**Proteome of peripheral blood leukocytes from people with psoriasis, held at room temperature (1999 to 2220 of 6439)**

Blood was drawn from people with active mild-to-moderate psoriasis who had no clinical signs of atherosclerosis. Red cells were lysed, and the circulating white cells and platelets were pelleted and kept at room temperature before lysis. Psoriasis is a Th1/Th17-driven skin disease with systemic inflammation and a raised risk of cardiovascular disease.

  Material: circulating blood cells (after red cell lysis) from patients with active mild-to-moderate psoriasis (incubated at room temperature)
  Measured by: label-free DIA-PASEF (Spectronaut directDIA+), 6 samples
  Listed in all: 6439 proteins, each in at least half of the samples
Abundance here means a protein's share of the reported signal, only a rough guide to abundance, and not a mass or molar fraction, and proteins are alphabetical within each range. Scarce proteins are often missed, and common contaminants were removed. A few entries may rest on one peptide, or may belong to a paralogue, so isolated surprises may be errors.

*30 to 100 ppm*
  ABCD3
  ABCE1
  ABR
  ACSL3
  AGPS
  AGTRAP
  AMDHD2
  ANKRD22
  AOAH
  ARHGAP18
  ARL1
  ATP13A1
  ATP2B1
  ATXN2L
  BCAT2
  BLOC1S1
  BORCS8
  BTF3L4
  BUD31
  C11orf68
  CAMKK2
  CAPRIN1
  CASP8
  CBX1
  CCAR1
  CD101
  CD5
  CEBPB
  CHD2
  CHKB
  CIAO1
  CIRBP
  CKAP5
  CLINT1
  CLU
  CNOT1
  COASY
  COMMD10
  COPS7B
  CPT2
  CUL2
  CUL5
  CXorf38
  DARS2
  DCTN4
  DCTPP1
  DDI2
  DDX23
  DHX16
  DLAT
  DNAJA1
  DOCK5
  DOCK9
  DPP4
  DTX3L
  EFL1
  EHD4
  EMILIN1
  ENOPH1
  ENTPD1
  EXOC4
  EXOC7
  FAM98B
  FGL2
  FKBP1B
  FKBP4
  FLNB
  FUNDC2
  GAK
  GALT
  GBA1
  GCN1
  GNG7
  GOLGA7
  GP9
  GRIPAP1
  HERC4
  HIP1
  HLA-DRA
  HMOX2
  HNRNPH2
  HOOK3
  HSD17B11
  IGHM
  IGHV3OR16-9
  IGKV3-15
  ITIH4
  IWS1
  KBTBD11
  KNG1
  LIG3
  LRPPRC
  LRRC40
  LRRC47
  LZIC
  MARK2
  MARK3
  MAX
  MTAP
  MTARC1
  MTCH2
  MYO5A
  NAA10
  NAPG
  NAT2
  NAXE
  NCK2
  NCOA5
  NDUFB3
  NLRC3
  NRAS
  NRDC
  NRF1
  NT5C
  NUBP2
  NUDT16
  NUP205
  NUP54
  NXF1
  OCIAD1
  OPA1
  ORC4
  OSBP
  OSBPL11
  OXR1
  PACS1
  PARP10
  PBXIP1
  PCYT1A
  PDCD5
  PDE12
  PDS5A
  PDS5B
  PGGT1B
  PITPNB
  PLAA
  PPM1G
  PPP1R21
  PPP6R3
  PRAMEF2/PRAMEF1/PRAMEF14/…
  PRKAA1
  PRKACG
  PRPF3
  PRPF4
  PRSS57
  PSAT1
  PSME3
  PTGS1
  PTK2B
  RAB19
  RAB5A
  RAB6B
  RABL6
  RAE1
  RALGAPB
  RBM17
  RBM22
  RBM25
  RELA
  RENBP
  REPS1
  REXO2
  RGS10
  RHOF
  RMDN1
  RNASEH2C
  RPA3
  RPL32
  RPRD1B
  RPS6KA1
  SEC11A
  SEC23IP
  SF3A2
  SGTB
  SLAIN1
  SLC25A12
  SLC27A2
  SLCO4C1
  SMARCA2
  SNAP29
  SNRPB/SNRPN
  SNRPD1
  SPNS1
  SRP72
  SRPRA
  STAM
  STEAP4
  STX11
  STX4
  STXBP5
  SUMO1
  TAF15
  TBC1D15
  TBK1
  THEMIS2
  THUMPD1
  THYN1
  TIPRL
  TLR8
  TMEM154
  TMEM33
  TMX3
  TNFAIP2
  TOR1A
  TRAF3IP3
  TRAPPC5
  TTC38
  TTLL12
  TXNDC12
  UBASH3B
  UBTF
  UFM1
  UQCRH
  UQCRQ
  USP47
  VPS35L
  VPS36
  VTI1B
  VTN
  WNK1
  XRCC1
  ZC3HAV1